**I1M296 (CTLH domain-containing protein) in Glycine max**

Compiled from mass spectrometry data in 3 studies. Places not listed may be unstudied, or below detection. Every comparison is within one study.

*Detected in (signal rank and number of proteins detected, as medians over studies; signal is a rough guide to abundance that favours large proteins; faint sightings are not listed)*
seed; rank 1500 of 3500 (1 study)
leaf; rank 3100 of 7200 (1 study)
alternative protein food; rank 2500 of 4300 (1 study)